Bacillus subtilis ytpQ (UPF0354 protein YtpQ)

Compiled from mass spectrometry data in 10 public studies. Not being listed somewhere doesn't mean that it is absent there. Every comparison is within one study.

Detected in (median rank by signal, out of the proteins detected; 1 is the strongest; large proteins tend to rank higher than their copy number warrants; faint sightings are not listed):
- spores; rank 560 of 1500 (2 studies, 540 to 580)
- spores and germinating cells; rank 560 of 1500 (1 study)
- cultured cells; rank 700 of 1700 (6 studies, 430 to 970)
- pellicle biofilm; rank 1100 of 2500 (1 study)

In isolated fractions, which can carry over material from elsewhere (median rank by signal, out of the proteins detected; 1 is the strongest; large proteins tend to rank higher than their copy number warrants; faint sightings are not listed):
- cultured cells, soluble fraction; rank 450 of 1700 (1 study)

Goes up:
- Bacillus subtilis PY79 wild-type cells; 3% ethanol (60 min) vs untreated: 1.5-fold (n=3)
- Bacillus subtilis PY79 cells with stop codons in rsbRA and rsbS and deletion of other stressosome components; 3% ethanol (60 min) vs untreated, in rsbRA/rsbS stop-codon strain: 1.6-fold (n=3)
- Bacillus subtilis cultures grown in LB medium at 37 °C; 30 min at 54 °C vs before heat shock, ymcA deletion: 2-fold (n=3)
- Bacillus subtilis cultures grown in LB medium at 37 °C; 60 min at 54 °C vs before heat shock, ymcA deletion: 2-fold (n=3)